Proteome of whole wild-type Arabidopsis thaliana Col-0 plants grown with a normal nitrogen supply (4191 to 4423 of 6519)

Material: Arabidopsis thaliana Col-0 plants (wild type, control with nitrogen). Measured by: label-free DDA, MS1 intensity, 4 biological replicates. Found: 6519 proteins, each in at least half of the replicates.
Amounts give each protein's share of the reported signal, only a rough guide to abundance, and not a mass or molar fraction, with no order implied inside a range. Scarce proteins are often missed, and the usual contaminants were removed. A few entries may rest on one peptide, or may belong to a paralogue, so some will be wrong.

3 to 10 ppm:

| Gene name | Accession | Description |
| --- | --- | --- |
| AAC3 | O49447 | ADP,ATP carrier protein 3, mitochondrial |
| AAE1 | F4HUK6 | Butanoate--CoA ligase AAE1 |
| AAO | Q8LPL3 | L-ascorbate oxidase |
| ABCB5 | Q9SYI3 | ABC transporter B family member 5 |
| ABCG30 | Q8GZ52 | ABC transporter G family member 30 |
| ACA10 | Q9SZR1 | Calcium-transporting ATPase 10, plasma membrane-type |
| ADT1 | Q9SA96 | Arogenate dehydratase/prephenate dehydratase 1, chloroplastic |
| AIG2LC | A2RVS4 | AIG2-like protein C |
| AIR9 | F4IIU4 | 187-kDa microtubule-associated protein AIR9 |
| AOC1 | Q9LS03 | Allene oxide cyclase 1, chloroplastic |
| APC7 | Q8VY89 | Anaphase-promoting complex subunit 7 |
| At1g03210 | AT1G03210 | Uncharacterized protein |
| At1g04340 | AT1G04340 | (thale cress) hypothetical protein |
| At1g04800 | AT1G04800 | At1g04800 |
| At1g06620 | Q84MB3 | 1-aminocyclopropane-1-carboxylate oxidase homolog 1 |
| At1g16740 | AT1G16740 | 50S ribosomal protein L20 |
| At1g20540 | AT1G20540 | Transducin/WD40 repeat-like superfamily protein |
| At1g21400 | Q9LPL5 | 2-oxoisovalerate dehydrogenase subunit alpha 1, mitochondrial |
| At1g21660 | AT1G21660 | AT1G21660 protein |
| At1g24610 | AT1G24610 | (thale cress) hypothetical protein |
| At1g27150 | AT1G27150 | T7N9.21 |
| At1g28670 | Q38894 | GDSL esterase/lipase At1g28670 |
| At1g30070 | AT1G30070 | Calcyclin-binding protein |
| At1g30240 | AT1G30240 | Uncharacterized protein At1g30240 |
| At1g30720 | Q9SA87 | Berberine bridge enzyme-like 10 |
| At1g32160 | AT1G32160 | At1g32160/F3C3_6 |
| At1g38790 | AT1G38790 | Uncharacterized protein |
| At1g48440 | AT1G48440 | Endoplasmic reticulum transmembrane protein |
| At1g53900 | AT1G53900 | Translation initiation factor eIF2B subunit alpha |
| At1g55265 | AT1G55265 | Uncharacterized protein |
| At1g55980 | AT1G55980 | FAD/NAD(P)-binding oxidoreductase family protein |
| At1g61900 | Q8GUI4 | Uncharacterized GPI-anchored protein At1g61900 |
| At1g62600 | Q94BV5 | Flavin-containing monooxygenase FMO GS-OX-like 4 |
| At1g63810 | AT1G63810 | Nucleolar protein |
| At1g66520 | AT1G66520 | pigment defective 194 |
| At1g68730 | AT1G68730 | DNL-type domain-containing protein |
| At1g73940 | AT1G73940 | (thale cress) hypothetical protein |
| At1g75220 | Q9FRL3 | Sugar transporter ERD6-like 6 |
| At1g78800 | AT1G78800 | Alpha-1,3/1,6-mannosyltransferase ALG2 |
| At2g01220 | AT2G01220 | Uncharacterized protein At2g01220 |
| At2g01410 | AT2G01410 | NHL domain-containing protein |
| At2g01630 | Q9ZU91 | Glucan endo-1,3-beta-glucosidase 3 |
| At2g03430 | AT2G03430 | Putative ankyrin |
| At2g04410 | AT2G04410 | RPM1-interacting protein 4 (RIN4) family protein |
| At2g19490 | Q9ZUP2 | DNA repair protein recA homolog 3, mitochondrial |
| At2g21290 | Q9SJU8 | Small ribosomal subunit protein bTHXm |
| At2g23370 | AT2G23370 | Cyclin delta-3 |
| At2g27010 | AT2G27010 | cytochrome P450, family 705, subfamily A, polypeptide 9 |
| At2g30880 | AT2G30880 | Uncharacterized protein At2g30880 |
| At2g40800 | AT2G40800 | AtTim21-like 1 |
| At2g44510 | O64885 | Protein BCCIP homolog |
| At3g03070 | Q9M9M6 | NADH dehydrogenase [ubiquinone] iron-sulfur protein 6, mitochondrial |
| At3g05130 | AT3G05130 | Uncharacterized protein |
| At3g05230 | Q9MA96 | Signal peptidase complex subunit 3A |
| At3g11800 | AT3G11800 | (thale cress) hypothetical protein |
| At3g12345 | AT3G12345 | (thale cress) hypothetical protein |
| At3g13150 | Q9LK58 | Pentatricopeptide repeat-containing protein At3g13150 |
| At3g15610 | AT3G15610 | Serine-threonine kinase receptor-associated protein |
| At3g17300 | AT3G17300 | (thale cress) hypothetical protein |
| At3g18050 | AT3G18050 | (thale cress) hypothetical protein |
| At3g18295 | AT3G18295 | (thale cress) hypothetical protein |
| At3g21300 | AT3G21300 | tRNA methyltransferase 2a |
| At3g26460 | AT3G26460 | Major latex protein-like |
| At3g30841 | AT3G30841 | Metalloenzyme domain-containing protein |
| At3g44190 | AT3G44190 | FAD/NAD(P)-binding oxidoreductase family protein |
| AT3G49990.1 | AT3G49990.1 |  |
| At3g51890 | F4J5M9 | Clathrin light chain 3 |
| At3g55605 | AT3G55605 | At3g55605 |
| At3g58600 | AT3G58600 | Adaptin ear-binding coat-associated protein 1 NECAP-1 |
| At3g59840 | AT3G59840 | Allyl alcohol dehydrogenase-like protein |
| At3g60510 | Q5XF59 | 3-hydroxyisobutyryl-CoA hydrolase-like protein 1, mitochondrial |
| At3g62790 | Q9LZI6 | NADH dehydrogenase [ubiquinone] iron-sulfur protein 5-B |
| AT4G02120.2 | AT4G02120.2 | CTP synthase 3 |
| At4g10300 | AT4G10300 | (S)-ureidoglycine aminohydrolase cupin domain-containing protein |
| AT4G14420.1 | AT4G14420.1 |  |
| At4g14930 | AT4G14930 | (thale cress) hypothetical protein |
| At4g15790 | AT4G15790 | Uncharacterized protein |
| At4g16180 | AT4G16180 | Uncharacterized protein |
| At4g17210 | O23564 | Putative WEB family protein At4g17210 |
| At4g22530 | AT4G22530 | S-adenosyl-L-methionine-dependent methyltransferases superfamily protein |
| At4g23590 | Q8VYP2 | Probable aminotransferase TAT4 |
| At4g37090 | AT4G37090 | Uncharacterized protein |
| At4g38150 | Q9SZL5 | Pentatricopeptide repeat-containing protein At4g38150 |
| At5g01800 | AT5G01800 | Pulmonary surfactant-associated protein B |
| At5g04520 | AT5G04520 | 3-oxoacyl-[acyl-carrier-protein] synthase-like protein |
| AT5G08450.2 | AT5G08450.2 | Histone Deacetylation Complex 1, RXT3-like |
| At5g09450 | Q94B59 | Pentatricopeptide repeat-containing protein At5g09450, mitochondrial |
| At5g10070 | AT5G10070 | 18S rRNA aminocarboxypropyltransferase |
| AT5G11480.1 | AT5G11480.1 |  |
| At5g12190 | Q9FMP4 | Splicing factor 3B subunit 6-like protein |
| AT5G16550.1 | AT5G16550.1 | LDAP Interacting Protein |
| At5g19050 | AT5G19050 | Uncharacterized protein |
| At5g23890 | AT5G23890 | AT5G23890 protein |
| At5g24460 | AT5G24460 | Uncharacterized protein |
| At5g27560 | AT5G27560 | DUF1995 domain protein, putative (DUF1995) |
| At5g27760 | AT5G27760 | HYPOXIA-INDUCED GENE DOMAIN 2 |
| At5g27820 | AT5G27820 | (thale cress) hypothetical protein |
| AT5G37420.1 | AT5G37420.1 |  |
| At5g44710 | AT5G44710 | Small ribosomal subunit protein mS33 |
| At5g48900 | Q93WF1 | Probable pectate lyase 20 |
| At5g49210 | AT5G49210 | AT5g49210/K21P3_8 |
| At5g52430 | AT5G52430 | At5g52430 |
| At5g52580 | AT5G52580 | TBC1 domain family member 15 |
| AT5G54100.1 | AT5G54100.1 | stomatin-like protein 2 |
| At5g58100 | AT5G58100 | Transmembrane protein |
| At5g59870 | Q9FJE8 | Probable histone H2A.7 |
| ATJ2 | P42825 | Chaperone protein dnaJ 2 |
| ATS3B | Q6NPM5 | Embryo-specific protein ATS3B |
| BAG4 | Q8RX71 | BAG family molecular chaperone regulator 4 |
| BHP | Q93Z30 | Serine/threonine-protein kinase 12 |
| BOP1 | F4IH25 | Ribosome biogenesis protein BOP1 homolog |
| BT1 | Q9SUV1 | Adenine nucleotide transporter BT1, chloroplastic/mitochondrial |
| CAF1-7 | Q9SKZ2 | Probable CCR4-associated factor 1 homolog 7 |
| CALS12 | Q9ZT82 | Callose synthase 12 |
| CBP20 | Q9XFD1 | Nuclear cap-binding protein subunit 2 |
| CDC48D | Q9SCN8 | Cell division control protein 48 homolog D |
| CER16 | F4K8S5 | Protein ECERIFERUM 16 |
| CFM3A | F4J2U9 | CRM-domain containing factor CFM3A, chloroplastic/mitochondrial |
| CRY2 | Q96524 | Cryptochrome-2 |
| CSN6B | Q8W1P0 | COP9 signalosome complex subunit 6b |
| CWINV6 | Q8W4S6 | Beta-fructofuranosidase, insoluble isoenzyme CWINV6 |
| CYP71B7 | Q96514 | Cytochrome P450 71B7 |
| DLD | Q94AX4 | D-lactate dehydrogenase [cytochrome], mitochondrial |
| DPMS1 | Q9LM93 | Dolichol-phosphate mannosyltransferase subunit 1 |
| DSK2B | Q9SII8 | Ubiquitin domain-containing protein DSK2b |
| DWF5 | Q9LDU6 | 7-dehydrocholesterol reductase |
| EAAC | O65023 | Probable envelope ADP,ATP carrier protein, chloroplastic |
| ECA2 | O23087 | Calcium-transporting ATPase 2, endoplasmic reticulum-type |
| EIF4B1 | Q9LIN5 | Eukaryotic translation initiation factor 4B1 |
| ELP5 | F4IQJ2 | Elongator complex protein 5 |
| EML1 | Q9C7C4 | Protein EMSY-LIKE 1 |
| ERDJ3B | Q9LZK5 | DnaJ protein ERDJ3B |
| FACT | Q9FFQ7 | Fatty alcohol:caffeoyl-CoA acyltransferase |
| FAX2 | Q94A32 | Protein FATTY ACID EXPORT 2, chloroplastic |
| FKBP20-2 | Q0WRJ7 | Peptidyl-prolyl cis-trans isomerase FKBP20-2, chloroplastic |
| FLA18 | Q93W32 | Fasciclin-like arabinogalactan protein 18 |
| FTSH11 | Q9FGM0 | ATP-dependent zinc metalloprotease FTSH 11, chloroplastic/mitochondrial |
| FTSH4 | O80983 | ATP-dependent zinc metalloprotease FTSH 4, mitochondrial |
| FTSHI4 | F4KF14 | Probable inactive ATP-dependent zinc metalloprotease FTSHI 4, chloroplastic |
| GAE6 | Q9LIS3 | UDP-glucuronate 4-epimerase 6 |
| GASA4 | P46690 | Gibberellin-regulated protein 4 |
| GCP3 | Q9FG37 | Gamma-tubulin complex component 3 |
| GET3D | Q6DYE4 | ATPase GET3D, chloroplastic |
| GGH3 | Q9ZV85 | Probable gamma-glutamyl hydrolase 3 |
| HCC1 | Q8VYP0 | Protein SCO1 homolog 1, mitochondrial |
| HDA6 | Q9FML2 | Histone deacetylase 6 |
| HEMA1 | P42804 | Glutamyl-tRNA reductase 1, chloroplastic |
| HMGCL | O81027 | Hydroxymethylglutaryl-CoA lyase, mitochondrial |
| HSP70-18 | Q9C7X7 | Heat shock 70 kDa protein 18 |
| HTR4 | P59169 | Histone H3.3 |
| HY2 | Q9SR43 | Phytochromobilin:ferredoxin oxidoreductase, chloroplastic |
| IBR5 | Q84JU4 | Protein-tyrosine-phosphatase IBR5 |
| ILL1 | P54969 | IAA-amino acid hydrolase ILR1-like 1 |
| IMP1B | Q84VZ6 | Mitochondrial ATP-independent inner membrane protease subunit 2 |
| IQD16 | Q7XA83 | Protein IQ-DOMAIN 16 |
| IQM1 | O82645 | IQ domain-containing protein IQM1 |
| KELP | O65155 | RNA polymerase II transcriptional coactivator KELP |
| KIN14B | Q9FKP4 | Kinesin-like protein KIN-14B |
| KIWI | O65154 | RNA polymerase II transcriptional coactivator KIWI |
| KPHMT2 | Q9M315 | 3-methyl-2-oxobutanoate hydroxymethyltransferase 2, mitochondrial |
| LAC3 | Q56YT0 | Laccase-3 |
| LIP5 | Q9SZ15 | Protein HOMOLOG OF MAMMALIAN LYST-INTERACTING PROTEIN 5 |
| LSM1A | Q945P8 | Sm-like protein LSM1A |
| LSM6A | Q9M1Z3 | Sm-like protein LSM6A |
| MBS2 | Q9FFD8 | Protein METHYLENE BLUE SENSITIVITY 2 |
| MOR1 | Q94FN2 | Protein MOR1 |
| MORF1 | O49429 | Multiple organellar RNA editing factor 1, mitochondrial |
| MSI3 | O22469 | WD-40 repeat-containing protein MSI3 |
| NAR1 | Q94CL6 | Protein NAR1 |
| ndhM | Q2V2S7 | NAD(P)H-quinone oxidoreductase subunit M, chloroplastic |
| NFD3 | Q8VZT8 | Small ribosomal subunit protein uS11m |
| NFYC4 | Q9FMV5 | Nuclear transcription factor Y subunit C-4 |
| NPSN13 | Q9LRP1 | Novel plant SNARE 13 |
| NUP96 | Q8LLD0 | Nuclear pore complex protein NUP96 |
| OEP61 | B7ZWR6 | Outer envelope protein 61 |
| OSB3 | Q8GWJ4 | Protein OSB3, chloroplastic/mitochondrial |
| P5CSA | P54887 | Delta-1-pyrroline-5-carboxylate synthase A |
| PAE12 | Q9SFF6 | Pectin acetylesterase 12 |
| PAF2 | O23712 | Proteasome subunit alpha type-1-B |
| PDR2 | Q9LT02 | Probable manganese-transporting ATPase PDR2 |
| PEP7 | P0C1T5 | Elicitor peptide 7 |
| PEX14 | Q9FXT6 | Peroxisomal membrane protein PEX14 |
| PLP3B | Q8LCV1 | Thioredoxin domain-containing protein PLP3B |
| POLIA | F4I6M1 | DNA polymerase I A, chloroplastic/mitochondrial |
| PP16-2 | Q9C8S6 | 16 kDa phloem protein 2 |
| PRR1 | Q9FVQ6 | Pinoresinol reductase 1 |
| PSD3 | A4GNA8 | Phosphatidylserine decarboxylase proenzyme 3 |
| PUX3 | Q9SUG6 | Plant UBX domain-containing protein 3 |
| PUX7 | Q94JZ8 | Plant UBX domain-containing protein 7 |
| PXG4 | Q9CAB7 | Probable peroxygenase 4 |
| PXMT1 | Q9C9M3 | Paraxanthine methyltransferase 1 |
| RABA1E | O49513 | Ras-related protein RABA1e |
| RABF1 | Q9CB01 | Ras-related protein RABF1 |
| RFC5 | Q9CAQ8 | Replication factor C subunit 5 |
| RGTB1 | Q84J75 | Geranylgeranyl transferase type-2 subunit beta 1 |
| RH8 | Q8RXK6 | DEAD-box ATP-dependent RNA helicase 8 |
| RPI1 | Q9C998 | Probable ribose-5-phosphate isomerase 1 |
| RPL35C | Q9M3D2 | Large ribosomal subunit protein uL29x |
| RPP8 | Q8W4J9 | Disease resistance protein RPP8 |
| RPS7 | P92557 | Small ribosomal subunit protein uS7m |
| SARD4 | Q9FLY0 | Protein SAR DEFICIENT 4 |
| SCD1 | Q8RXA7 | DENN domain and WD repeat-containing protein SCD1 |
| SCL5 | Q8H125 | Scarecrow-like protein 5 |
| SETH6 | O82253 | BTB/POZ domain-containing protein SETH6 |
| SFH3 | Q93ZE9 | Phosphatidylinositol/phosphatidylcholine transfer protein SFH3 |
| SMU1 | Q8W117 | Suppressor of mec-8 and unc-52 protein homolog 1 |
| SNX2A | Q8L5Z7 | Sorting nexin 2A |
| SRC2 | O04023 | Protein SRC2 homolog |
| SSL13 | Q9M1B4 | Protein STRICTOSIDINE SYNTHASE-LIKE 13 |
| SWAP1 | O49570 | SUPPRESSOR-OF-WHITE-APRICOT/SURP RNA-binding domain containing protein 1 |
| SYP22 | P93654 | Syntaxin-22 |
| SYP32 | Q9LK09 | Syntaxin-32 |
| TAP46 | Q8LDQ4 | PP2A regulatory subunit TAP46 |
| TET3 | Q9M1E7 | Tetraspanin-3 |
| TFIIS | Q9ZVH8 | Transcription elongation factor TFIIS |
| TIC62 | Q8H0U5 | Protein TIC 62, chloroplastic |
| TMN11 | Q9FYQ8 | Transmembrane 9 superfamily member 11 |
| TOM20-4 | P82805 | Mitochondrial import receptor subunit TOM20-4 |
| TOZ | Q9LFE2 | Protein TORMOZ EMBRYO DEFECTIVE |
| TTG1 | Q9XGN1 | Protein TRANSPARENT TESTA GLABRA 1 |
| UBC14 | P42747 | Ubiquitin-conjugating enzyme E2 14 |
| UBC35 | Q94A97 | Ubiquitin-conjugating enzyme E2 35 |
| UBP9 | Q93Y01 | Ubiquitin carboxyl-terminal hydrolase 9 |
| UGLYAH | Q8GXV5 | (S)-ureidoglycine aminohydrolase |
| UGT71C4 | Q9LML6 | Flavonol 3-O-glucosyltransferase UGT71C4 |
| UGT87A1 | O64732 | UDP-glycosyltransferase 87A1 |
| UGT89B1 | Q9C9B0 | Flavonol 3-O-glucosyltransferase UGT89B1 |
| UPF2 | F4IUX6 | Regulator of nonsense transcripts UPF2 |
| VPS2.1 | Q9SKI2 | Vacuolar protein sorting-associated protein 2 homolog 1 |
| VPS24-1 | Q9FFB3 | Vacuolar protein sorting-associated protein 24 homolog 1 |
| VPS41 | P93043 | Vacuolar protein sorting-associated protein 41 homolog |
| XRN4 | Q9FQ04 | 5'-3' exoribonuclease 4 |
| XTH8 | Q8L9A9 | Probable xyloglucan endotransglucosylase/hydrolase protein 8 |